A0A291NH70 (IgG lambda chain constant region), Felis catus

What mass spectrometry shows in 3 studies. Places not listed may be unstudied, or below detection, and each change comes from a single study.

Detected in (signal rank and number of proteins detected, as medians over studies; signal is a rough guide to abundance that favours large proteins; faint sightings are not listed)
blood	no. 34 of 55 (1 study)
renal medulla	no. 1100 of 2400 (1 study)
renal cortex	no. 1600 of 2600 (1 study)

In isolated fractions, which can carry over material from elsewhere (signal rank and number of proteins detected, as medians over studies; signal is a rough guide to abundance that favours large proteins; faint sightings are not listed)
blood plasma, extracellular vesicles	no. 5 of 120 (1 study)